Title: Vitis vinifera small monomeric GTPase (VIT_07s0005g01330) [D7U2H1]

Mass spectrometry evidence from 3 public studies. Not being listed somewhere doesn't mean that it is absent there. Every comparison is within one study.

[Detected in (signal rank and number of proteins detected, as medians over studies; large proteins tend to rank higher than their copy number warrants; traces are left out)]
- berry mesocarp; rank 230 of 1400 (1 study)
- leaf petiole; rank 410 of 3900 (1 study)
- leaf petiole (Vitis vinifera with Grapevine red blotch virus); rank 500 of 4000 (1 study)
- young leaf; rank 560 of 2400 (1 study)
- leaf (Vitis vinifera with Grapevine red blotch virus); rank 650 of 3000 (1 study)
- young leaf (Vitis vinifera with Grapevine red blotch virus); rank 620 of 2400 (1 study)
- leaf; rank 710 of 2900 (1 study)
- berry skin (Vitis vinifera with Vitis berlandieri with Vitis riparia); rank 540 of 1000 (1 study)
- berry skin; rank 620 of 1000 (1 study)

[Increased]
- post-veraison vs pre-veraison, in berry mesocarp of Niagara Rosada grapevine: 2.2-fold (n=3)
- post-veraison vs veraison, in berry mesocarp of Niagara Rosada grapevine: 1.7-fold (n=3)